TruB_N domain-containing protein (TRUB1), Gallus gallus [A0A1D5PW26]

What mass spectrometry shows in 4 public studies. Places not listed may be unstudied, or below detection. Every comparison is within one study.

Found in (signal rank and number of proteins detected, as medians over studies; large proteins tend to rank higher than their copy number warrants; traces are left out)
- DT40 cells — rank 3700 of 6100 (1 study)
- bursa of Fabricius (Gallus gallus with Reticuloendotheliosis virus) — rank 3700 of 5600 (1 study)
- midbrain — rank 3900 of 5800 (1 study)
- chondrogenic micromass culture — rank 4100 of 5900 (1 study)

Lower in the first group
- chondrogenic micromass cultures from chicken embryonic limb bud chondroprogenitor cells; day 15 vs day 1 of chondrogenic culture: 1.7-fold (n=3)